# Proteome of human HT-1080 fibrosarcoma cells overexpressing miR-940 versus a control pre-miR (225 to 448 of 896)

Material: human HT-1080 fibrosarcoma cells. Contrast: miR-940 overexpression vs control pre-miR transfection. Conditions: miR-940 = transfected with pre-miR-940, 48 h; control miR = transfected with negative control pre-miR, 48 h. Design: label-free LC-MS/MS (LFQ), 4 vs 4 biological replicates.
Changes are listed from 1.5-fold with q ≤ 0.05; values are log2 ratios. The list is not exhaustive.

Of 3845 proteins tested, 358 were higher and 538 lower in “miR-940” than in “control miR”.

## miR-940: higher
{"Gene": "TOLLIP", "Log2 fold change": "+1.0", "Consistent replicates": "4/4"}
{"Gene": "PLD3", "Log2 fold change": "+1.0", "Consistent replicates": "4/4"}
{"Gene": "NMI", "Log2 fold change": "+1.0", "Consistent replicates": "4/4"}
{"Gene": "RP2", "Log2 fold change": "+1.0", "Consistent replicates": "4/4"}
{"Gene": "PIP4P2", "Log2 fold change": "+1.0", "Consistent replicates": "4/4"}
{"Gene": "PPM1A", "Log2 fold change": "+1.0", "Consistent replicates": "4/4"}
{"Gene": "C8orf82", "Log2 fold change": "+1.0", "Consistent replicates": "4/4"}
{"Gene": "LRP10", "Log2 fold change": "+1.0", "Consistent replicates": "4/4"}
{"Gene": "UBASH3B", "Log2 fold change": "+1.0", "Consistent replicates": "4/4"}
{"Gene": "MAPRE3", "Log2 fold change": "+1.0", "Consistent replicates": "4/4"}
{"Gene": "FYCO1", "Log2 fold change": "+1.0", "Consistent replicates": "4/4"}
{"Gene": "AK1", "Log2 fold change": "+1.0", "Consistent replicates": "4/4"}
{"Gene": "FAM3C", "Log2 fold change": "+1.0", "Consistent replicates": "4/4"}
{"Gene": "CD82", "Log2 fold change": "+1.0", "Consistent replicates": "4/4"}
{"Gene": "TGFBR2", "Log2 fold change": "+1.0", "Consistent replicates": "4/4"}
{"Gene": "SWAP70", "Log2 fold change": "+1.0", "Consistent replicates": "4/4"}
{"Gene": "MYO5A", "Log2 fold change": "+1.0", "Consistent replicates": "4/4"}
{"Gene": "RDH11", "Log2 fold change": "+1.0", "Consistent replicates": "4/4"}
{"Gene": "CDS2", "Log2 fold change": "+1.0", "Consistent replicates": "4/4"}
{"Gene": "PLXNB2", "Log2 fold change": "+1.0", "Consistent replicates": "4/4"}
{"Gene": "CRADD", "Log2 fold change": "+1.0", "Consistent replicates": "4/4"}
{"Gene": "LRPAP1", "Log2 fold change": "+1.0", "Consistent replicates": "4/4"}
{"Gene": "FN1", "Log2 fold change": "+1.0", "Consistent replicates": "4/4"}
{"Gene": "MVP", "Log2 fold change": "+1.0", "Consistent replicates": "4/4"}
{"Gene": "CAT", "Log2 fold change": "+1.0", "Consistent replicates": "4/4"}
{"Gene": "EHBP1", "Log2 fold change": "+0.9", "Consistent replicates": "4/4"}
{"Gene": "SYNJ2BP", "Log2 fold change": "+0.9", "Consistent replicates": "4/4"}
{"Gene": "NSF", "Log2 fold change": "+0.9", "Consistent replicates": "4/4"}
{"Gene": "FUT8", "Log2 fold change": "+0.9", "Consistent replicates": "4/4"}
{"Gene": "LAMC1", "Log2 fold change": "+0.9", "Consistent replicates": "4/4"}
{"Gene": "ITGB5", "Log2 fold change": "+0.9", "Consistent replicates": "4/4"}
{"Gene": "PLIN3", "Log2 fold change": "+0.9", "Consistent replicates": "4/4"}
{"Gene": "TUT7", "Log2 fold change": "+0.9", "Consistent replicates": "4/4"}
{"Gene": "DHRS4/DHRS4L2", "Log2 fold change": "+0.9", "Consistent replicates": "4/4"}
{"Gene": "NOL3", "Log2 fold change": "+0.9", "Consistent replicates": "4/4"}
{"Gene": "NAGLU", "Log2 fold change": "+0.9", "Consistent replicates": "4/4"}
{"Gene": "EPDR1", "Log2 fold change": "+0.9", "Consistent replicates": "4/4"}
{"Gene": "RDX", "Log2 fold change": "+0.9", "Consistent replicates": "4/4"}
{"Gene": "TOM1", "Log2 fold change": "+0.9", "Consistent replicates": "4/4"}
{"Gene": "MELTF", "Log2 fold change": "+0.9", "Consistent replicates": "4/4"}
{"Gene": "HSDL2", "Log2 fold change": "+0.9", "Consistent replicates": "4/4"}
{"Gene": "PPIC", "Log2 fold change": "+0.9", "Consistent replicates": "4/4"}
{"Gene": "SRPK2", "Log2 fold change": "+0.9", "Consistent replicates": "4/4"}
{"Gene": "TRPV2", "Log2 fold change": "+0.9", "Consistent replicates": "4/4"}
{"Gene": "ASMTL", "Log2 fold change": "+0.9", "Consistent replicates": "4/4"}
{"Gene": "ACTG1", "Log2 fold change": "+0.9", "Consistent replicates": "4/4"}
{"Gene": "WLS", "Log2 fold change": "+0.9", "Consistent replicates": "4/4"}
{"Gene": "CUL4B", "Log2 fold change": "+0.9", "Consistent replicates": "4/4"}
{"Gene": "ARFGAP3", "Log2 fold change": "+0.9", "Consistent replicates": "4/4"}
{"Gene": "TXNRD2", "Log2 fold change": "+0.9", "Consistent replicates": "4/4"}
{"Gene": "TAP2", "Log2 fold change": "+0.9", "Consistent replicates": "4/4"}
{"Gene": "ARL6IP5", "Log2 fold change": "+0.9", "Consistent replicates": "4/4"}
{"Gene": "EMP3", "Log2 fold change": "+0.9", "Consistent replicates": "4/4"}
{"Gene": "CDKN1A", "Log2 fold change": "+0.9", "Consistent replicates": "4/4"}
{"Gene": "RAP1B/RAP1BL", "Log2 fold change": "+0.9", "Consistent replicates": "4/4"}
{"Gene": "ATP6AP1", "Log2 fold change": "+0.9", "Consistent replicates": "4/4"}
{"Gene": "MYO6", "Log2 fold change": "+0.9", "Consistent replicates": "4/4"}
{"Gene": "OVCA2", "Log2 fold change": "+0.9", "Consistent replicates": "4/4"}
{"Gene": "CAB39", "Log2 fold change": "+0.9", "Consistent replicates": "4/4"}
{"Gene": "ERLIN1", "Log2 fold change": "+0.9", "Consistent replicates": "4/4"}
{"Gene": "MXRA7", "Log2 fold change": "+0.9", "Consistent replicates": "4/4"}
{"Gene": "PHLDA2", "Log2 fold change": "+0.9", "Consistent replicates": "4/4"}
{"Gene": "AKAP12", "Log2 fold change": "+0.9", "Consistent replicates": "4/4"}
{"Gene": "VCPIP1", "Log2 fold change": "+0.9", "Consistent replicates": "4/4"}
{"Gene": "ECH1", "Log2 fold change": "+0.9", "Consistent replicates": "4/4"}
{"Gene": "NIPSNAP3A", "Log2 fold change": "+0.9", "Consistent replicates": "4/4"}
{"Gene": "FIS1", "Log2 fold change": "+0.9", "Consistent replicates": "4/4"}
{"Gene": "RHOT1", "Log2 fold change": "+0.9", "Consistent replicates": "4/4"}
{"Gene": "LOXL2", "Log2 fold change": "+0.8", "Consistent replicates": "4/4"}
{"Gene": "SNX9", "Log2 fold change": "+0.8", "Consistent replicates": "4/4"}
{"Gene": "CIITA", "Log2 fold change": "+0.8", "Consistent replicates": "4/4"}
{"Gene": "COL4A1", "Log2 fold change": "+0.8", "Consistent replicates": "4/4"}
{"Gene": "NFKB2", "Log2 fold change": "+0.8", "Consistent replicates": "4/4"}
{"Gene": "TKFC", "Log2 fold change": "+0.8", "Consistent replicates": "4/4"}
{"Gene": "ATXN10", "Log2 fold change": "+0.8", "Consistent replicates": "4/4"}
{"Gene": "RAB18", "Log2 fold change": "+0.8", "Consistent replicates": "4/4"}
{"Gene": "ACADVL", "Log2 fold change": "+0.8", "Consistent replicates": "4/4"}
{"Gene": "GMPR2", "Log2 fold change": "+0.8", "Consistent replicates": "4/4"}
{"Gene": "CD63", "Log2 fold change": "+0.8", "Consistent replicates": "4/4"}
{"Gene": "TST", "Log2 fold change": "+0.8", "Consistent replicates": "4/4"}
{"Gene": "HAGH", "Log2 fold change": "+0.8", "Consistent replicates": "4/4"}
{"Gene": "EHBP1L1", "Log2 fold change": "+0.8", "Consistent replicates": "4/4"}
{"Gene": "COASY", "Log2 fold change": "+0.8", "Consistent replicates": "4/4"}
{"Gene": "SPTBN1", "Log2 fold change": "+0.8", "Consistent replicates": "4/4"}
{"Gene": "MAGED2", "Log2 fold change": "+0.8", "Consistent replicates": "4/4"}
{"Gene": "PLEKHA5", "Log2 fold change": "+0.8", "Consistent replicates": "3/3"}
{"Gene": "SUN2", "Log2 fold change": "+0.8", "Consistent replicates": "4/4"}
{"Gene": "HNRNPH2", "Log2 fold change": "+0.8", "Consistent replicates": "4/4"}
{"Gene": "MON2", "Log2 fold change": "+0.8", "Consistent replicates": "4/4"}
{"Gene": "UFC1", "Log2 fold change": "+0.8", "Consistent replicates": "4/4"}
{"Gene": "TRA2A", "Log2 fold change": "+0.8", "Consistent replicates": "4/4"}
{"Gene": "USE1", "Log2 fold change": "+0.8", "Consistent replicates": "4/4"}
{"Gene": "NEFL", "Log2 fold change": "+0.8", "Consistent replicates": "4/4"}
{"Gene": "COL6A3", "Log2 fold change": "+0.8", "Consistent replicates": "4/4"}
{"Gene": "YOD1", "Log2 fold change": "+0.8", "Consistent replicates": "4/4"}
{"Gene": "NPTN", "Log2 fold change": "+0.8", "Consistent replicates": "4/4"}
{"Gene": "JUP", "Log2 fold change": "+0.8", "Consistent replicates": "4/4"}
{"Gene": "CYB5R1", "Log2 fold change": "+0.8", "Consistent replicates": "4/4"}
{"Gene": "MFSD10", "Log2 fold change": "+0.8", "Consistent replicates": "4/4"}
{"Gene": "FNDC3A", "Log2 fold change": "+0.8", "Consistent replicates": "4/4"}
{"Gene": "GSDMA", "Log2 fold change": "+0.8", "Consistent replicates": "4/4"}
{"Gene": "SUMF1", "Log2 fold change": "+0.8", "Consistent replicates": "4/4"}
{"Gene": "RAB27A", "Log2 fold change": "+0.8", "Consistent replicates": "4/4"}
{"Gene": "CCDC144A/CCDC144CP", "Log2 fold change": "+0.8", "Consistent replicates": "4/4"}
{"Gene": "AFAP1", "Log2 fold change": "+0.8", "Consistent replicates": "4/4"}
{"Gene": "APOBEC3C", "Log2 fold change": "+0.8", "Consistent replicates": "4/4"}
{"Gene": "ELMO2", "Log2 fold change": "+0.8", "Consistent replicates": "4/4"}
{"Gene": "NRP1", "Log2 fold change": "+0.8", "Consistent replicates": "4/4"}
{"Gene": "ELMOD2", "Log2 fold change": "+0.8", "Consistent replicates": "4/4"}
{"Gene": "RBMS1", "Log2 fold change": "+0.8", "Consistent replicates": "4/4"}
{"Gene": "TGFB1", "Log2 fold change": "+0.8", "Consistent replicates": "4/4"}
{"Gene": "EGLN1", "Log2 fold change": "+0.8", "Consistent replicates": "4/4"}

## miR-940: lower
{"Gene": "CLASP1", "Log2 fold change": -1.4, "Consistent replicates": "4/4"}
{"Gene": "TOMM34", "Log2 fold change": -1.4, "Consistent replicates": "4/4"}
{"Gene": "SCAMP2", "Log2 fold change": -1.4, "Consistent replicates": "3/3"}
{"Gene": "GIT1", "Log2 fold change": -1.4, "Consistent replicates": "4/4"}
{"Gene": "NELFA", "Log2 fold change": -1.4, "Consistent replicates": "4/4"}
{"Gene": "SNX12", "Log2 fold change": -1.4, "Consistent replicates": "2/2"}
{"Gene": "NUP43", "Log2 fold change": -1.4, "Consistent replicates": "2/2"}
{"Gene": "QKI", "Log2 fold change": -1.4, "Consistent replicates": "3/3"}
{"Gene": "WDR70", "Log2 fold change": -1.4, "Consistent replicates": "4/4"}
{"Gene": "DFFA", "Log2 fold change": -1.4, "Consistent replicates": "4/4"}
{"Gene": "LSS", "Log2 fold change": -1.4, "Consistent replicates": "4/4"}
{"Gene": "DHFR", "Log2 fold change": -1.4, "Consistent replicates": "4/4"}
{"Gene": "DUT", "Log2 fold change": -1.4, "Consistent replicates": "4/4"}
{"Gene": "ENG", "Log2 fold change": -1.4, "Consistent replicates": "4/4"}
{"Gene": "MTPN", "Log2 fold change": -1.4, "Consistent replicates": "3/3"}
{"Gene": "RIOX2", "Log2 fold change": -1.4, "Consistent replicates": "4/4"}
{"Gene": "CBX1", "Log2 fold change": -1.4, "Consistent replicates": "4/4"}
{"Gene": "TELO2", "Log2 fold change": -1.4, "Consistent replicates": "4/4"}
{"Gene": "YJU2", "Log2 fold change": -1.3, "Consistent replicates": "3/3"}
{"Gene": "DCAF1", "Log2 fold change": -1.3, "Consistent replicates": "4/4"}
{"Gene": "LRSAM1", "Log2 fold change": -1.3, "Consistent replicates": "3/3"}
{"Gene": "UTP25", "Log2 fold change": -1.3, "Consistent replicates": "4/4"}
{"Gene": "EI24", "Log2 fold change": -1.3, "Consistent replicates": "2/2"}
{"Gene": "LSM7", "Log2 fold change": -1.3, "Consistent replicates": "3/3"}
{"Gene": "KIF4A", "Log2 fold change": -1.3, "Consistent replicates": "4/4"}
{"Gene": "ZNF593", "Log2 fold change": -1.3, "Consistent replicates": "3/3"}
{"Gene": "EXOSC6", "Log2 fold change": -1.3, "Consistent replicates": "4/4"}
{"Gene": "WAPL", "Log2 fold change": -1.3, "Consistent replicates": "4/4"}
{"Gene": "ZWILCH", "Log2 fold change": -1.3, "Consistent replicates": "4/4"}
{"Gene": "UTP20", "Log2 fold change": -1.3, "Consistent replicates": "4/4"}
{"Gene": "PREB", "Log2 fold change": -1.3, "Consistent replicates": "2/2"}
{"Gene": "CLUH", "Log2 fold change": -1.3, "Consistent replicates": "4/4"}
{"Gene": "NOL6", "Log2 fold change": -1.3, "Consistent replicates": "4/4"}
{"Gene": "EXOSC8", "Log2 fold change": -1.3, "Consistent replicates": "4/4"}
{"Gene": "NSUN5", "Log2 fold change": -1.3, "Consistent replicates": "4/4"}
{"Gene": "ATR", "Log2 fold change": -1.3, "Consistent replicates": "2/2"}
{"Gene": "UCK2", "Log2 fold change": -1.3, "Consistent replicates": "4/4"}
{"Gene": "DIMT1", "Log2 fold change": -1.3, "Consistent replicates": "4/4"}
{"Gene": "DHX38", "Log2 fold change": -1.3, "Consistent replicates": "4/4"}
{"Gene": "EXOSC4", "Log2 fold change": -1.3, "Consistent replicates": "4/4"}
{"Gene": "NUP50", "Log2 fold change": -1.3, "Consistent replicates": "4/4"}
{"Gene": "CDC34", "Log2 fold change": -1.2, "Consistent replicates": "3/3"}
{"Gene": "C19orf53", "Log2 fold change": -1.2, "Consistent replicates": "4/4"}
{"Gene": "GTF2E2", "Log2 fold change": -1.2, "Consistent replicates": "4/4"}
{"Gene": "RRP7A", "Log2 fold change": -1.2, "Consistent replicates": "4/4"}
{"Gene": "DCUN1D5", "Log2 fold change": -1.2, "Consistent replicates": "4/4"}
{"Gene": "SPC25", "Log2 fold change": -1.2, "Consistent replicates": "2/2"}
{"Gene": "CELF1", "Log2 fold change": -1.2, "Consistent replicates": "4/4"}
{"Gene": "POLDIP2", "Log2 fold change": -1.2, "Consistent replicates": "4/4"}
{"Gene": "GOSR2", "Log2 fold change": -1.2, "Consistent replicates": "4/4"}
{"Gene": "NEDD4L", "Log2 fold change": -1.2, "Consistent replicates": "4/4"}
{"Gene": "EIF1", "Log2 fold change": -1.2, "Consistent replicates": "3/3"}
{"Gene": "FRG1", "Log2 fold change": -1.2, "Consistent replicates": "4/4"}
{"Gene": "S100A16", "Log2 fold change": -1.2, "Consistent replicates": "4/4"}
{"Gene": "POLD1", "Log2 fold change": -1.2, "Consistent replicates": "4/4"}
{"Gene": "AARS2", "Log2 fold change": -1.2, "Consistent replicates": "4/4"}
{"Gene": "DR1", "Log2 fold change": -1.2, "Consistent replicates": "4/4"}
{"Gene": "MTHFD2", "Log2 fold change": -1.2, "Consistent replicates": "4/4"}
{"Gene": "CDC123", "Log2 fold change": -1.2, "Consistent replicates": "4/4"}
{"Gene": "RHOA", "Log2 fold change": -1.1, "Consistent replicates": "4/4"}
{"Gene": "TMEM109", "Log2 fold change": -1.1, "Consistent replicates": "4/4"}
{"Gene": "MYCBP", "Log2 fold change": -1.1, "Consistent replicates": "2/2"}
{"Gene": "TXN", "Log2 fold change": -1.1, "Consistent replicates": "4/4"}
{"Gene": "KPNA2", "Log2 fold change": -1.1, "Consistent replicates": "4/4"}
{"Gene": "THOC3", "Log2 fold change": -1.1, "Consistent replicates": "4/4"}
{"Gene": "ZNRD2", "Log2 fold change": -1.1, "Consistent replicates": "2/2"}
{"Gene": "CAV1", "Log2 fold change": -1.1, "Consistent replicates": "4/4"}
{"Gene": "RPLP1", "Log2 fold change": -1.1, "Consistent replicates": "4/4"}
{"Gene": "SLC4A1AP", "Log2 fold change": -1.1, "Consistent replicates": "4/4"}
{"Gene": "LLPH", "Log2 fold change": -1.1, "Consistent replicates": "4/4"}
{"Gene": "RPLP2", "Log2 fold change": -1.1, "Consistent replicates": "4/4"}
{"Gene": "ACBD6", "Log2 fold change": -1.1, "Consistent replicates": "3/3"}
{"Gene": "EHD4", "Log2 fold change": -1.1, "Consistent replicates": "4/4"}
{"Gene": "CCNH", "Log2 fold change": -1.1, "Consistent replicates": "3/3"}
{"Gene": "BUD31", "Log2 fold change": -1.1, "Consistent replicates": "4/4"}
{"Gene": "MNAT1", "Log2 fold change": -1.1, "Consistent replicates": "2/2"}
{"Gene": "GNL2", "Log2 fold change": -1.1, "Consistent replicates": "4/4"}
{"Gene": "PSMG2", "Log2 fold change": -1.1, "Consistent replicates": "4/4"}
{"Gene": "RFC1", "Log2 fold change": -1.1, "Consistent replicates": "3/3"}
{"Gene": "EXOSC1", "Log2 fold change": -1.1, "Consistent replicates": "3/3"}
{"Gene": "MED15", "Log2 fold change": -1.1, "Consistent replicates": "3/3"}
{"Gene": "MRM3", "Log2 fold change": -1.1, "Consistent replicates": "2/2"}
{"Gene": "VCL", "Log2 fold change": -1.1, "Consistent replicates": "4/4"}
{"Gene": "CYB5R3", "Log2 fold change": -1.1, "Consistent replicates": "4/4"}
{"Gene": "PSMG1", "Log2 fold change": -1.1, "Consistent replicates": "4/4"}
{"Gene": "NOL9", "Log2 fold change": -1.1, "Consistent replicates": "4/4"}
{"Gene": "SMARCD1/SMARCD3", "Log2 fold change": -1.1, "Consistent replicates": "4/4"}
{"Gene": "TXLNA", "Log2 fold change": -1.0, "Consistent replicates": "4/4"}
{"Gene": "LLGL1", "Log2 fold change": -1.0, "Consistent replicates": "3/3"}
{"Gene": "CDC40", "Log2 fold change": -1.0, "Consistent replicates": "4/4"}
{"Gene": "PHF5A", "Log2 fold change": -1.0, "Consistent replicates": "4/4"}
{"Gene": "SPR", "Log2 fold change": -1.0, "Consistent replicates": "4/4"}
{"Gene": "TTI1", "Log2 fold change": -1.0, "Consistent replicates": "4/4"}
{"Gene": "RCC1", "Log2 fold change": -1.0, "Consistent replicates": "4/4"}
{"Gene": "PDCD11", "Log2 fold change": -1.0, "Consistent replicates": "4/4"}
{"Gene": "EXOSC9", "Log2 fold change": -1.0, "Consistent replicates": "4/4"}
{"Gene": "PA2G4", "Log2 fold change": -1.0, "Consistent replicates": "4/4"}
{"Gene": "RNF40", "Log2 fold change": -1.0, "Consistent replicates": "4/4"}
{"Gene": "HMGCS1", "Log2 fold change": -1.0, "Consistent replicates": "4/4"}
{"Gene": "CHCHD2/CHCHD2P9", "Log2 fold change": -1.0, "Consistent replicates": "2/2"}
{"Gene": "RBM19", "Log2 fold change": -1.0, "Consistent replicates": "4/4"}
{"Gene": "NSA2", "Log2 fold change": -1.0, "Consistent replicates": "4/4"}
{"Gene": "EXOSC2", "Log2 fold change": -1.0, "Consistent replicates": "4/4"}
{"Gene": "CDK2", "Log2 fold change": -1.0, "Consistent replicates": "4/4"}
{"Gene": "SLC1A5", "Log2 fold change": -1.0, "Consistent replicates": "4/4"}
{"Gene": "ITGA6", "Log2 fold change": -1.0, "Consistent replicates": "4/4"}
{"Gene": "RCL1", "Log2 fold change": -1.0, "Consistent replicates": "4/4"}
{"Gene": "DNMT1", "Log2 fold change": -1.0, "Consistent replicates": "4/4"}
{"Gene": "ZMYND8", "Log2 fold change": -1.0, "Consistent replicates": "4/4"}
{"Gene": "HINT1", "Log2 fold change": -1.0, "Consistent replicates": "4/4"}
{"Gene": "OXSR1", "Log2 fold change": -1.0, "Consistent replicates": "4/4"}
{"Gene": "SYNPO", "Log2 fold change": -1.0, "Consistent replicates": "2/2"}